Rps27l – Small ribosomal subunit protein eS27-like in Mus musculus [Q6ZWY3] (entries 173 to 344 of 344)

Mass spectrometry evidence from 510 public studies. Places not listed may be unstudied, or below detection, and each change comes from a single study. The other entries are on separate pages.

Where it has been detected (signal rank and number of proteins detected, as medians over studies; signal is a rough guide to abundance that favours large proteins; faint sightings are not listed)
• cerebellum [no. 1700 of 6600 (5 studies, 550 to 2600)]
• kidney [no. 1600 of 5800 (18 studies, middle half 990 to 2300)]
• aorta [no. 1300 of 3600 (3 studies, 710 to 1900)]
• superior mesenteric artery [no. 1100 of 2400 (1 study)]
• lens fiber cells [no. 1000 of 2400 (1 study)]
• striatum [no. 1700 of 6500 (3 studies, 1300 to 4000)]
• kidney (Mus musculus with Mouse kidney parvovirus) [no. 990 of 2100 (1 study)]
• EpH4 cells [no. 940 of 1800 (1 study)]
• Pfa1 cells [no. 1400 of 4100 (1 study)]
• hepatocellular carcinoma tumor [no. 750 of 1100 (1 study)]
• brainstem [no. 1600 of 5000 (2 studies, 1500 to 1700)]
• bone marrow pro/pre-B cells [no. 1500 of 4200 (1 study)]
• primary neurons [no. 2200 of 9200 (1 study)]
• diaphragm [no. 1800 of 6100 (1 study)]
• hippocampal slice culture [no. 1000 of 1800 (1 study)]
• 2-cell embryo [no. 1100 of 2200 (1 study)]
• late 2-cell embryo [no. 1700 of 5200 (2 studies, 1600 to 1900)]
• quadriceps muscle [no. 1600 of 4200 (2 studies, 1100 to 2100)]
• MPC3 cells [no. 1200 of 2500 (1 study)]
• 1-cell embryo [no. 1200 of 2500 (1 study)]
• bone marrow-derived macrophages (Mus musculus with Mycobacterium avium) [no. 1100 of 2100 (1 study)]
• back skin [no. 1500 of 3600 (1 study)]
• colonic mucus [no. 970 of 1500 (1 study)]
• colon crypt stem cells [no. 1000 of 1600 (1 study)]
• subcutaneous white adipose tissue [no. 2000 of 6100 (3 studies, 1000 to 2600)]
• heart [no. 1700 of 4400 (13 studies, middle half 1000 to 2100)]
• blastocyst [no. 1700 of 4400 (3 studies, 310 to 1900)]
• hypothalamus [no. 2000 of 6200 (4 studies, 1000 to 3100)]
• nucleus pulposus [no. 1700 of 4300 (1 study)]
• ovary [no. 2200 of 6900 (2 studies, 800 to 3600)]
• pelvis [no. 2100 of 6100 (1 study)]
• femur [no. 2100 of 6200 (1 study)]
• B cells [no. 1800 of 4700 (2 studies, 780 to 2900)]
• immortalized macrophages [no. 1900 of 4900 (1 study)]
• triceps brachii muscle [no. 1200 of 2000 (1 study)]
• lung tumor-derived cells [no. 1100 of 1800 (1 study)]
• colon absorptive progenitor cells [no. 1100 of 1600 (1 study)]
• thoracic aorta [no. 2500 of 7900 (1 study)]
• cecum [no. 1800 of 4200 (1 study)]
• forearm bone [no. 2300 of 6400 (1 study)]
• calvaria [no. 2000 of 4600 (1 study)]
• brain [no. 2300 of 6000 (19 studies, middle half 1700 to 3300)]
• brain endothelial cells [no. 2200 of 5500 (3 studies, 2100 to 2600)]
• retina [no. 2300 of 5800 (3 studies, 2000 to 3900)]
• MutuDC cells [no. 2200 of 5200 (1 study)]
• podocytes [no. 2700 of 7400 (1 study)]
• gonadal adipose tissue [no. 2500 of 6400 (1 study)]
• cortical thymic epithelial cells [no. 1800 of 2900 (1 study)]
• forepaw [no. 2000 of 3500 (1 study)]
• spinal cord neural stem cells [no. 2500 of 5400 (1 study)]
• fibroblasts [no. 2800 of 6400 (2 studies, 530 to 5000)]
• naive CD4+ T cells [no. 1900 of 3100 (1 study)]
• cultured hippocampal neurons [no. 2300 of 4400 (1 study)]
• heart left ventricle [no. 2600 of 4200 (1 study)]
• muscle [no. 2400 of 3500 (1 study)]
• alveolar type 2 cells [no. 2500 of 3700 (1 study)]
• hippocampal graft (Homo sapiens with Mus musculus) [no. 3700 of 7600 (1 study)]
• neural retina [no. 3100 of 5300 (1 study)]
• mIMCD-3 cells [no. 3200 of 5100 (2 studies, 2900 to 3400)]
• liver sinusoidal endothelial cells [no. 3800 of 6500 (1 study)]
• glomeruli [no. 5500 of 9700 (1 study)]

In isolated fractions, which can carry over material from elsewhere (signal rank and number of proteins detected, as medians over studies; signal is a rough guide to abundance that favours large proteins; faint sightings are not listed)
• brain microvessels, microvascular fragments [no. 140 of 9100 (1 study)]
• stem cells, chromatin [no. 120 of 4300 (1 study)]
• neocortex, polysomes [no. 90 of 2000 (1 study)]
• induced regulatory T cells, cell surface [no. 100 of 2400 (1 study)]
• embryonic stem cells, nucleus [no. 190 of 6700 (1 study)]
• C2C12 cells, cytoplasm [no. 200 of 6900 (1 study)]
• neocortex, 80S ribosomes [no. 120 of 2200 (1 study)]
• liver, nuclear extract [no. 240 of 6500 (1 study)]
• B16-F10 cells, protein aggregates [no. 140 of 1400 (1 study)]
• RAW264.7 cells, phagosomes [no. 220 of 2800 (1 study)]
• embryonic stem cells, mitotic chromosomes [no. 230 of 3100 (1 study)]
• MC3T3-E1 cells, matrix vesicles [no. 190 of 1600 (1 study)]
• forebrain, ribosome-enriched fraction [no. 110 of 400 (1 study)]
• E0771 LM2 cells, plasma membrane [no. 330 of 3300 (1 study)]
• macrophages, ribosomes [no. 220 of 1400 (1 study)]
• mesothelial cells, cytosol [no. 380 of 4200 (1 study)]
• hepatic stellate cells, cytosol [no. 340 of 3100 (1 study)]
• tail tendon, high salt/SDS extract [no. 210 of 1100 (1 study)]
• pluripotent stem cells, chromatin [no. 480 of 5600 (1 study)]
• frontal cortex, synaptosomes [no. 360 of 3000 (1 study)]
• C2C12 cells, nucleus [no. 500 of 5800 (1 study)]
• small intestinal epithelial cells, cytosol [no. 470 of 4900 (1 study)]
• embryonic stem cells, acid-extracted histones [no. 250 of 1200 (1 study)]
• inferior colliculus, synaptosome-enriched P2 fraction [no. 600 of 4700 (1 study)]
• lung, nuclear extract [no. 800 of 7400 (1 study)]
• embryonic stem cells, chromatin [no. 610 of 4200 (3 studies, 440 to 1100)]
• kidney, nuclear extract [no. 810 of 7200 (1 study)]
• bone marrow-derived dendritic cells, phagosomes [no. 480 of 2300 (1 study)]
• liver, mitochondria [no. 510 of 2500 (2 studies, 490 to 530)]
• brain, pericentric heterochromatin [no. 580 of 2800 (1 study)]
• liver, nucleus [no. 580 of 2800 (1 study)]
• brown adipocytes, mitochondria [no. 630 of 3200 (1 study)]
• liver, pericentric heterochromatin [no. 520 of 2100 (1 study)]
• embryonic fibroblasts, membranes [no. 740 of 3700 (1 study)]
• MC38 cells, culture medium [no. 520 of 1800 (1 study)]
• embryonic fibroblasts, chromatin gradient fraction 2 [no. 550 of 1900 (1 study)]
• mesothelial cells, membranes [no. 990 of 6000 (1 study)]
• liver, membranes [no. 830 of 3500 (1 study)]
• cancer-associated fibroblasts, culture medium [no. 830 of 3400 (1 study)]
• small intestinal epithelial cells, membranes [no. 1200 of 6400 (1 study)]
• J774 macrophages, light membranes [no. 800 of 3100 (1 study)]
• hepatic stellate cells, membranes [no. 900 of 3900 (1 study)]
• embryonic stem cells, cytosol [no. 850 of 3300 (1 study)]
• tail tendon, soluble fraction [no. 760 of 2600 (1 study)]
• brain, nucleus [no. 870 of 3100 (1 study)]
• liver, cytoplasm [no. 1300 of 6600 (1 study)]
• bone marrow, membranes [no. 1600 of 8500 (1 study)]
• cortical neuron soma, soma [no. 1700 of 5800 (1 study)]
• bone marrow, cytoplasm [no. 2000 of 7300 (1 study)]

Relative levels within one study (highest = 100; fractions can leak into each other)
• liver 100, kidney 44, brain 24
• blastocyst 100, morula 68, 8-cell embryo 30, late 1-cell embryo 25, down to late 2-cell embryo 17
• liver 100, kidney 50, brain 20
• small intestine 100, liver 68, bone marrow 48, kidney 44, down to brain 9
• dorsal root ganglion 100, paw skin 56, sciatic nerve 28, dorsal spinal cord 18
• fractions of neural stem cells: cytosol 100, whole 76, nucleus 48
• fractions of 4T1 cells: 2800 g pellet 100, large extracellular vesicles 90, small extracellular vesicles 83, blebbisomes 17

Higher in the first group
• high-fat diet vs normal chow diet, in aorta arch of adult male Ldlr-/- mice: 1.5-fold (n=5)
• LPS + IL-4 stimulation vs naive, in primary B cells from mouse lymph nodes, activated in culture: 3.8-fold (n=3)
• activated vs naive, in primary B cells from mouse lymph nodes: 1.6-fold (n=3)
• LPS and IL-4 (24 h) vs naive, in CD19+ B cells sorted from lymph nodes of adult C57BL/6 mice: 3.9-fold (n=3)
• anti-IgM (40 h) vs naive, in B cells purified from lymph nodes of adult C57BL/6 mice: 1.9-fold (n=3)
• anti-IgM + anti-CD40 (40 h) vs naive, in B cells purified from lymph nodes of adult C57BL/6 mice: 2.1-fold (n=3)
• anti-IgM + anti-CD40 + IL-4 (40 h) vs naive, in B cells purified from lymph nodes of adult C57BL/6 mice: 1.9-fold (n=3)
• anti-IgM + IL-4 (40 h) vs naive, in B cells purified from lymph nodes of adult C57BL/6 mice: 1.5-fold (n=3)
• 4 weeks vs 1 week of age, in brain of C57BL/6J mice: 1.7-fold (n=9)
• DSS colitis day 80 vs healthy, in decellularized extracellular matrix of colon from mice: 2-fold (n=5)
• lysolecithin lesion at 7 dpi vs no injection, in corpus callosum of mice: 2.3-fold (n=4)
• lysolecithin lesion at 14 dpi vs no injection, in corpus callosum of mice: 2.6-fold (n=5)
• 72 h of epiblast-like cell induction vs untreated, in mouse embryonic stem cells (E14TG2a) differentiated towards epiblast-like cells: 1.7-fold (n=4)
• medium from Atg7 knockout adipocytes vs medium from wild type adipocytes, both on high-fat diet, in medium conditioned for 24 h by gonadal white adipose tissue adipocytes from high-fat-diet-fed mice: 3-fold (n=4)
• LPS (6 h) vs untreated, in MARCKS knockout cells, in immortalized mouse macrophages with CRISPR MARCKS knockout: 1.5-fold (n=3)
• 4 weeks vs 1 week of age, in kidney of C57BL/6J mice: 1.7-fold (n=10)
• 4 weeks vs 1 week of age, in liver of C57BL/6J mice: 1.6-fold (n=10)
• HCC recurrence vs no recurrence, in distant normal liver tissue of mice with hepatocellular carcinoma: 1.8-fold (n=7)
• bleomycin (21 days) vs PBS, in wild type, in lung of adult C57BL/6J mice: 1.5-fold (n=3)
• morula vs 8-cell embryo, in mouse oocytes and preimplantation embryos: 2.1-fold (n=3)
• 24 h activation with anti-CD3/CD28 vs resting, young mice, in naive CD4+ T cells purified from spleens of mice: 2.5-fold (n=3)

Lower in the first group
• DSS colitis day 10 vs healthy, in decellularized extracellular matrix of colon from mice: 4.2-fold (n=5)
• ZNG1 mutant vs wild type, both with Beng50, in cultured mouse cells with mutant ZNG1 vs cultured mouse cells with wild-type ZNG1: 1.9-fold (n=4)
• hypoxia (10% O2) 48 h vs normoxia, in mouse HL-1 cardiomyocyte cells: 1.9-fold (n=3)
• day 4 neutrophils vs day 0 progenitors, control cells, in neutrophils differentiated from mouse Hoxb8 cells for 4 days vs mouse Hoxb8 cell-derived progenitors, before differentiation: 2.7-fold (n=3)
• late 2-cell embryo vs late 1-cell embryo, in mouse oocytes and preimplantation embryos: 1.5-fold (n=3)
• day 21 vs day 7 of osteogenic differentiation, in matrix vesicles isolated from extracellular matrix of MC3T3-E1 mouse osteoblast cultures: 3.3-fold (n=3)
• postnatal day 5 vs day 2, in oocytes isolated from mouse ovaries: 2.3-fold (n=6)
• postnatal day 15 vs day 10, in oocytes isolated from mouse ovaries: 2.1-fold (n=6)
• 14-week-old vs 4-week-old females, in sciatic nerve of C57BL/6J mice: 1.6-fold (n=3)
• 4 weeks vs 1 week of age, in spleen of C57BL/6J mice: 1.6-fold (n=10)

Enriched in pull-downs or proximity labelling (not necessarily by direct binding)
• EU-labelled vs no-EU control, 0 h of NANOG degradation, in EU-RNA click-chemistry pull-downs from mouse embryonic stem cells: quantified only in EU 0 h (n=3)
• EU-labelled vs no-EU control, 2 h of NANOG degradation, in EU-RNA click-chemistry pull-downs from mouse embryonic stem cells: quantified only in EU 2 h (n=3)
• hydroxylamine-treated vs no-hydroxylamine control, untreated cells, in acyl-biotin exchange pull-downs from immortalized mouse bone marrow-derived macrophages: quantified only in untreated HA+ (n=3)
• GST-Zfp697 pull-down vs GST alone, in GST pull-downs from nuclear extracts of livers of adult male C57BL/6N mice: 39-fold (n=3)
• p100-AmotL2 BioID vs empty vector BioID, both with biotin, in biotin-treated BioID pull-downs from mouse MS1 endothelial cells: quantified only in p100-AmotL2 (n=3)
• p60-AmotL2 BioID vs empty vector BioID, both with biotin, in biotin-treated BioID pull-downs from mouse MS1 endothelial cells: quantified only in p60-AmotL2 (n=3)

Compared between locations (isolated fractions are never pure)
• brain capillary fraction vs whole brain lysate, in Mus musculus: 2.7-fold higher (n=4)
• isolated brain endothelial cells vs full brain tissue, in Mus musculus: 1.7-fold higher (n=4)
• dorsal spinal cord vs dorsal root ganglia, in Mus musculus: 5.4-fold lower (n=6)
• kidney vs brain, in Mus musculus: 2.4-fold higher (n=2)
• kidney vs liver, ZT4, in Mus musculus nuclear extract: 4-fold lower (n=3)
• kidney vs liver, ZT7, in Mus musculus nuclear extract: 3.9-fold lower (n=3)
• liver vs brain, in Mus musculus: 4.2-fold higher (n=2)
• liver vs brain, in Mus musculus: 4.9-fold higher (n=2)
• lung vs liver, ZT7, in Mus musculus nuclear extract: 8.8-fold lower (n=3)
• lung vs liver, ZT10, in Mus musculus nuclear extract: 4.5-fold lower (n=3)
• nucleus vs whole cell input, in mouse neural stem cells: 1.6-fold lower (n=4)
• nucleus vs cytosol, in mouse neural stem cells: 2.1-fold lower (n=4)
• sorted mast cells vs total peritoneal exudate cells, in Mus musculus: 3.5-fold lower (n=6)
• epithelial cell-enriched fraction vs whole jejunum tissue, in Mus musculus: 1.6-fold lower (n=9)
• TIS vs parental cell lysate, in Mus musculus T-cell blasts: 5.5-fold lower (n=3)
• exosomes vs parental cell lysate, in Mus musculus T-cell blasts: 13-fold lower (n=3)
• exosomes vs parental cell lysate, in Mus musculus T-cell blasts: 1.6-fold lower (n=3)

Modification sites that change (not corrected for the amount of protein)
• Y31 phosphotyrosine (Q6ZWY3): Fgfr2 lacking exon 18 vs full-length Fgfr2, in mouse NMuMG mammary epithelial cells stably expressing the indicated construct: 4-fold lower (n=3)